**Chlamydomonas reinhardtii CHLRE_07g313700v5, glutamate--tRNA ligase**

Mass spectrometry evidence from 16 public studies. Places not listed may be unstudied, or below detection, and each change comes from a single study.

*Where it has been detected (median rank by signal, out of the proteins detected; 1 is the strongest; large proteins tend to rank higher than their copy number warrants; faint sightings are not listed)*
- cultured cells | #670 of 2400 (14 studies, middle half 560 to 890)

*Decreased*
- very low CO2 (24 h) vs high CO2, in wild type — Chlamydomonas reinhardtii CC-4349 cells grown photoautotrophically — 2.6x (n=6)

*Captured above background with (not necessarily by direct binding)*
- HA-tagged uL5 pull-down (chloramphenicol) vs untagged control pull-down — anti-HA pull-downs from Chlamydomonas reinhardtii cells — 11x (n=3)
- HA-tagged uS3 pull-down (chloramphenicol) vs wild-type untagged control pull-down — anti-HA pull-downs from Chlamydomonas reinhardtii cells — 34x (n=3)
- uL5c-HA pull-down vs untagged control, both at 25 °C — anti-HA pull-downs of plastid ribosomes (uL5c-HA) from Chlamydomonas reinhardtii CC-1690 cells vs anti-HA pull-downs from Chlamydomonas reinhardtii CC-1690 cells without HA-tagged protein — 14x (n=3)
- uL5c-HA pull-down vs untagged control, both after 15 min at 40 °C — anti-HA pull-downs of plastid ribosomes (uL5c-HA) from Chlamydomonas reinhardtii CC-1690 cells vs anti-HA pull-downs from Chlamydomonas reinhardtii CC-1690 cells without HA-tagged protein — 48x (n=3)
- uL5c-HA pull-down vs untagged control, both after 180 min at 40 °C — anti-HA pull-downs of plastid ribosomes (uL5c-HA) from Chlamydomonas reinhardtii CC-1690 cells vs anti-HA pull-downs from Chlamydomonas reinhardtii CC-1690 cells without HA-tagged protein — 45x (n=3)